**Capns1 – Calpain small subunit 1, Mus musculus (entries 1 to 228 of 457)**

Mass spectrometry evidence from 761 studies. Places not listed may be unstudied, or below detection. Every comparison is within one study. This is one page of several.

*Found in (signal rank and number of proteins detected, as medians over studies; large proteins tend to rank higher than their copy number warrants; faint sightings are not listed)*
iKras PDAC cells	rank 250 of 5100 (1 study)
γδT17 cells	rank 290 of 6100 (1 study)
pericytes	rank 260 of 5000 (1 study)
kidney glomerulus	rank 360 of 8800 (1 study)
hepatoma cells	rank 370 of 8600 (1 study)
bone marrow inflammatory monocytes	rank 340 of 6700 (1 study)
sciatic nerve	rank 280 of 4500 (5 studies, 190 to 360)
C2C12 cells	rank 340 of 6100 (2 studies, 170 to 500)
granulosa cells	rank 250 of 3200 (1 study)
glomeruli	rank 450 of 9700 (1 study)
gonadal white adipocytes	rank 400 of 7600 (1 study)
small cell lung cancer cells	rank 350 of 5700 (1 study)
lung adenocarcinoma cells	rank 380 of 5500 (1 study)
peripheral nerve	rank 280 of 2900 (1 study)
CLU177 cells	rank 360 of 4100 (1 study)
alveolar macrophages	rank 350 of 4000 (1 study)
mast cells	rank 470 of 6600 (1 study)
subcutaneous white adipose tissue	rank 450 of 5900 (2 studies, 450 to 460)
AML12 cells	rank 440 of 5600 (2 studies, 310 to 580)
dorsal root ganglion	rank 540 of 7900 (3 studies, 490 to 1500)
gonadal adipose tissue	rank 490 of 6400 (1 study)
Hoxb8-derived macrophages	rank 450 of 5100 (2 studies, 200 to 690)
pancreatic cancer cells	rank 530 of 7100 (1 study)
tear fluid	rank 230 of 1300 (2 studies, 210 to 240)
adipose tissue	rank 510 of 6500 (1 study)
plantaris muscle	rank 110 of 300 (1 study)
rectus femoris muscle	rank 330 of 2700 (1 study)
aorta	rank 390 of 3600 (5 studies, 280 to 700)
lung	rank 480 of 5000 (22 studies, middle half 380 to 900)
peritoneal macrophages	rank 600 of 6800 (1 study)
liver endothelial cells	rank 470 of 4100 (1 study)
natural killer cells	rank 540 of 4600 (1 study)
epididymal white adipose tissue	rank 540 of 4600 (4 studies, 440 to 760)
spleen T cells	rank 460 of 3300 (1 study)
intestine	rank 710 of 7800 (2 studies, 610 to 810)
midbrain	rank 580 of 5100 (1 study)
podocytes	rank 610 of 5500 (2 studies, 530 to 680)
monocytic MDSCs	rank 360 of 1900 (1 study)
C2C12 myotubes	rank 520 of 3800 (3 studies, 210 to 860)
triceps brachii muscle	rank 380 of 2000 (1 study)
cortical thymic epithelial cells	rank 470 of 2900 (1 study)
thoracic aorta	rank 580 of 4400 (2 studies, 570 to 590)
CD4+ T cells	rank 690 of 6100 (9 studies, middle half 490 to 890)
aortic arch	rank 400 of 1900 (2 studies, 230 to 560)
liver-recruited macrophages	rank 620 of 4600 (1 study)
large intestine	rank 780 of 7300 (1 study)
muscle	rank 550 of 3500 (3 studies, 460 to 840)
tenocytes	rank 740 of 6200 (1 study)
cornea	rank 280 of 880 (1 study)
lung neutrophils	rank 600 of 4000 (2 studies, 400 to 790)
colon (Mus musculus with Citrobacter rodentium)	rank 650 of 4700 (1 study)
bronchoalveolar lavage fluid	rank 410 of 1900 (2 studies, 400 to 430)
stomach	rank 840 of 7700 (3 studies, 650 to 940)
peritoneal mast cells	rank 660 of 4700 (1 study)
extensor digitorum longus muscle	rank 560 of 3400 (2 studies, 400 to 730)
marginal zone B cells	rank 680 of 4900 (1 study)
bone marrow-derived macrophages	rank 580 of 3600 (13 studies, middle half 480 to 850)
splenic marginal zone B cells	rank 690 of 4900 (1 study)
skeletal muscle endothelial cells	rank 280 of 810 (1 study)
cortical astrocytes	rank 610 of 3900 (2 studies, 570 to 650)
embryonic fibroblasts	rank 680 of 4800 (26 studies, middle half 490 to 1100)
brain endothelial cells	rank 550 of 3100 (7 studies, 240 to 1300)
calvarial osteoblasts	rank 690 of 4800 (1 study)
jejunum	rank 730 of 5400 (3 studies, 460 to 970)
bEnd.3 cells	rank 730 of 5300 (2 studies, 470 to 990)
glomerular endothelial cells	rank 640 of 4000 (1 study)
NCU10K cells	rank 600 of 3600 (1 study)
astrocytes	rank 830 of 6800 (2 studies, 620 to 1000)
cochlea	rank 360 of 1300 (1 study)
liver sinusoidal endothelial cells	rank 820 of 6500 (1 study)
spinal cord	rank 590 of 3400 (4 studies, 170 to 2200)
muscle stem cells	rank 790 of 5900 (2 studies, 600 to 980)
cornea (Mus musculus with Homo sapiens)	rank 300 of 830 (1 study)
NIH-3T3 cells	rank 740 of 4900 (7 studies, 380 to 1300)
cytotoxic T cells	rank 880 of 6600 (5 studies, 840 to 1400)
Hepa 1-6 cells	rank 860 of 6100 (2 studies, 640 to 1100)
skeletal muscle	rank 630 of 3300 (15 studies, middle half 520 to 850)
cultured microglia	rank 930 of 7000 (1 study)
forepaw	rank 660 of 3500 (1 study)
spinal cord macrophages	rank 1000 of 8400 (1 study)
MutuDC cells	rank 910 of 6400 (1 study)
heart endothelial cells	rank 320 of 820 (1 study)
preosteoclasts	rank 870 of 5600 (1 study)
skin fibroblasts	rank 850 of 5400 (1 study)
spinal cord neural stem cells	rank 850 of 5400 (1 study)
skin	rank 600 of 2600 (4 studies, 530 to 1400)
macrophages	rank 870 of 5500 (2 studies, 380 to 1400)
glomerulus	rank 770 of 4200 (5 studies, 540 to 1300)
renal proximal tubule cells	rank 540 of 2000 (1 study)
mammary tumor cells	rank 640 of 2800 (2 studies, 630 to 660)
bone marrow-derived macrophages (Mus musculus with Mycobacterium avium)	rank 570 of 2100 (1 study)
thymus	rank 1100 of 7800 (3 studies, 610 to 1500)
lung endothelial cells	rank 370 of 900 (1 study)
prostate	rank 690 of 3100 (2 studies, 690 to 700)
spleen	rank 990 of 6300 (12 studies, middle half 780 to 1000)
bone marrow neutrophils	rank 800 of 4000 (3 studies, 790 to 1700)
mesangial cells	rank 750 of 3500 (1 study)
peritoneal exudate cells	rank 880 of 4700 (1 study)
hematopoietic stem cells	rank 910 of 5100 (2 studies, 570 to 1200)
leukemia stem cells	rank 990 of 6100 (2 studies, 900 to 1100)
AML cells	rank 960 of 5600 (1 study)
soleus muscle	rank 760 of 3500 (6 studies, 390 to 880)
colon	rank 740 of 3300 (12 studies, middle half 670 to 920)
gastrocnemius muscle	rank 710 of 3100 (6 studies, 390 to 980)
lens fiber cells	rank 630 of 2300 (1 study)
MPC3 cells	rank 660 of 2500 (1 study)
RIL-175 cells	rank 570 of 1900 (1 study)
fibroblasts	rank 1000 of 6400 (2 studies, 970 to 1100)
Th2 cells	rank 1100 of 7200 (2 studies, 880 to 1400)
distal colon	rank 1000 of 6000 (1 study)
cortical cultures (Mus musculus with Human alphaherpesvirus 1)	rank 850 of 4100 (1 study)
cortical cultures	rank 860 of 4200 (1 study)
CD8+ T cells	rank 1100 of 6500 (15 studies, middle half 810 to 1500)
naive CD4+ T cells	rank 790 of 3500 (4 studies, 730 to 860)
cecum	rank 890 of 4200 (1 study)
bone marrow-derived dendritic cells	rank 750 of 2900 (2 studies, 540 to 950)
pulmonary artery smooth muscle cells	rank 660 of 2200 (1 study)
brown adipose tissue	rank 920 of 4300 (11 studies, middle half 780 to 1100)
subcutaneous adipose tissue	rank 1100 of 6200 (2 studies, 1100 to 1200)
left ventricle	rank 1000 of 4800 (5 studies, 670 to 1600)
quadriceps muscle	rank 810 of 3100 (3 studies, 430 to 820)
proximal colon	rank 1100 of 5900 (1 study)
small intestine	rank 1100 of 6000 (2 studies)
hippocampal slice culture	rank 610 of 1800 (1 study)
MEF cells	rank 1100 of 5100 (1 study)
Hoxb8-derived neutrophils	rank 920 of 3900 (1 study)
forebrain	rank 1300 of 7600 (1 study)
bone marrow monocytes	rank 950 of 4100 (1 study)
lymph node fibroblastic reticular cells	rank 780 of 2800 (1 study)
primary myoblasts	rank 1100 of 5000 (2 studies, 940 to 1200)
back skin	rank 900 of 3600 (1 study)
ovary	rank 1200 of 6900 (2 studies, 1200 to 1300)
ileum	rank 930 of 3800 (2 studies, 710 to 1100)
Pfa1 cells	rank 960 of 4100 (1 study)
hypothalamus	rank 1100 of 5000 (8 studies, middle half 830 to 1300)
tibialis anterior muscle	rank 660 of 1900 (4 studies, 430 to 750)
blood myeloid cells	rank 1200 of 6000 (1 study)
splenic CD4+ T cells	rank 620 of 1700 (1 study)
diaphragm	rank 1200 of 6100 (1 study)
T cells	rank 1100 of 5100 (4 studies, 680 to 1300)
cecal submucosal edema	rank 700 of 2100 (1 study)
kidney	rank 1100 of 5100 (26 studies, middle half 970 to 1600)
reprogrammed hepatocytes	rank 960 of 3800 (1 study)
cortico-hippocampal neurons	rank 960 of 3800 (1 study)
visceral adipose tissue	rank 1200 of 6300 (2 studies, 990 to 1500)
right ventricle	rank 1100 of 4800 (4 studies, 670 to 1700)
lung tumor	rank 1200 of 5500 (1 study)
mIMCD-3 cells	rank 1100 of 5100 (2 studies)
synovial fluid	rank 710 of 2000 (1 study)
heart	rank 940 of 3400 (34 studies, middle half 760 to 1100)
3T3-L1 adipocytes	rank 890 of 3000 (1 study)
LM3 cells	rank 1200 of 5800 (1 study)
bone marrow	rank 1100 of 4400 (4 studies, 610 to 1400)
B cells	rank 1300 of 6000 (3 studies, 1200 to 2700)
Paneth cells	rank 1100 of 4600 (1 study)
reticulocytes	rank 750 of 2000 (1 study)
tendon	rank 920 of 3000 (2 studies, 520 to 1300)
alveolar type 2 cells	rank 1000 of 3700 (1 study)
GT1-7 cells	rank 1000 of 3700 (1 study)
J774A.1 cells	rank 1300 of 5900 (1 study)
Paneth cells (Mus musculus with Salmonella enterica)	rank 1100 of 4600 (1 study)
lung fibroblasts	rank 1400 of 7100 (1 study)
RAW264.7 cells	rank 1200 of 4900 (5 studies, 760 to 1400)
small mesenteric artery	rank 560 of 1100 (1 study)
splenic red pulp macrophages	rank 1400 of 6400 (1 study)
saliva	rank 900 of 2700 (1 study)
activated splenocytes	rank 1200 of 5000 (1 study)
blood plasma	rank 610 of 1300 (4 studies, 330 to 870)
cardiomyocytes	rank 1300 of 5500 (3 studies, 890 to 2100)
LLC cells	rank 1300 of 5500 (1 study)
heart left ventricle	rank 940 of 2900 (7 studies, 610 to 3400)
pancreatic islets	rank 1300 of 5700 (6 studies, 1000 to 2800)
cerebellum	rank 1300 of 5500 (9 studies, middle half 990 to 1700)
Ba/F3 cells	rank 1200 of 4900 (3 studies, 1000 to 1900)
muscle-tendon junction	rank 1000 of 3400 (1 study)
flexor digitorum brevis muscle	rank 740 of 1700 (1 study)
cardiac outflow tract	rank 1400 of 6200 (1 study)
right atrium	rank 1400 of 5500 (2 studies, 1000 to 1700)
T-cell blasts	rank 1200 of 4100 (1 study)
osteoclasts	rank 1100 of 3400 (1 study)
intestinal epithelial cells	rank 1600 of 7300 (1 study)
BV-2 cells	rank 1500 of 6200 (3 studies, 1300 to 4200)
thalamus	rank 1300 of 5200 (2 studies, 850 to 1800)
TtT/GF cells	rank 820 of 2000 (1 study)
ascites	rank 710 of 1500 (2 studies, 680 to 740)
striatum	rank 1400 of 5400 (8 studies, middle half 1200 to 2100)
calvaria	rank 1300 of 4600 (1 study)
sperm	rank 1300 of 4600 (2 studies, 940 to 1600)
immortalized bone marrow-derived macrophages	rank 1400 of 5100 (3 studies, 1400 to 2800)
femur	rank 1200 of 3700 (2 studies, 530 to 1800)
dentate gyrus	rank 1200 of 3800 (2 studies, 1100 to 1200)
bone marrow-derived dendritic cells (Mus musculus with Murine coronavirus)	rank 980 of 2600 (1 study)
E0771 cells	rank 1500 of 6000 (1 study)
activated B cells	rank 1700 of 7800 (2 studies, 1400 to 2000)
spleen B cells	rank 1500 of 5900 (2 studies, 1400 to 1600)
lung tumor-derived cells	rank 830 of 1800 (1 study)
pancreas	rank 1600 of 7000 (3 studies, 1400 to 1800)
kidney medullary cells	rank 1300 of 4200 (1 study)
corpus callosum	rank 1400 of 5100 (2 studies, 1100 to 1800)
Renca cells	rank 600 of 920 (1 study)
colon epithelial cells	rank 1400 of 4700 (5 studies, 820 to 3600)
preMegE bone marrow progenitors	rank 1300 of 4200 (1 study)
primary hepatocytes	rank 1400 of 4900 (2 studies, 1300 to 1500)
heart infarct border zone	rank 1100 of 2900 (1 study)
middle cerebral artery	rank 660 of 1100 (1 study)
left atrium	rank 1500 of 5300 (2 studies, 1200 to 1800)
brain	rank 1500 of 5400 (39 studies, middle half 1200 to 1800)
oocytes and preimplantation embryos	rank 1000 of 2600 (1 study)
hematopoietic progenitor cells	rank 1700 of 6600 (1 study)
blood basophils	rank 1200 of 3700 (1 study)
kidney abscess (Mus musculus with Staphylococcus aureus)	rank 940 of 2100 (1 study)
inhibitory forebrain neurons	rank 1300 of 3800 (1 study)
nucleus pulposus	rank 1400 of 4300 (1 study)
ileum (Mus musculus with Schistosoma mansoni)	rank 690 of 1100 (1 study)
pancreatic cancer organoids	rank 1500 of 5100 (1 study)
circle of Willis	rank 1300 of 4000 (1 study)
lymph node T cells	rank 1800 of 7000 (1 study)
Th17 cells	rank 1500 of 4600 (2 studies, 890 to 2000)
skeletal muscle fibers	rank 930 of 1800 (1 study)
nucleus accumbens	rank 850 of 1500 (3 studies, 830 to 1700)
activated T cells	rank 1000 of 2300 (1 study)
pancreatic epithelial cells	rank 1600 of 5400 (1 study)
microglia	rank 1700 of 6000 (9 studies, middle half 1500 to 2400)
cortex	rank 1600 of 5400 (2 studies, 1000 to 2200)
type II pneumocytes	rank 890 of 1600 (1 study)
medial forebrain bundle	rank 860 of 1500 (1 study)
cerebral cortex	rank 1700 of 5600 (12 studies, middle half 1300 to 2500)
naive CD8+ T cells	rank 1500 of 4700 (2 studies, 1400 to 1700)